# BEST1 Bestrophin-1, Homo sapiens [O76090]

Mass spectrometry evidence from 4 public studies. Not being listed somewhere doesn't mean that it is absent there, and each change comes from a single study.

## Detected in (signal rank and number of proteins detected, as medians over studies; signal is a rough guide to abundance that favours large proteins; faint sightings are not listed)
- skeletal muscle: rank 2500 of 5100 (1 study)
- retinal pigment epithelium: rank 4200 of 7100 (1 study)
- iPSC-derived retinal pigment epithelium: rank 5200 of 7600 (1 study)

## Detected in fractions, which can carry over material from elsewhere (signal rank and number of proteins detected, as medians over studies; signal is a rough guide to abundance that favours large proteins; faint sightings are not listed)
- retinal pigment epithelium, mitochondria-enriched fraction: rank 130 of 4100 (1 study)

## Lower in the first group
- 12 h after enzymatic dissociation vs undissociated monolayer — human induced pluripotent stem cell-derived retinal pigment epithelium monolayers — 2-fold (n=3)
- 48 h after enzymatic dissociation vs undissociated monolayer — human induced pluripotent stem cell-derived retinal pigment epithelium monolayers — 2.9-fold (n=3)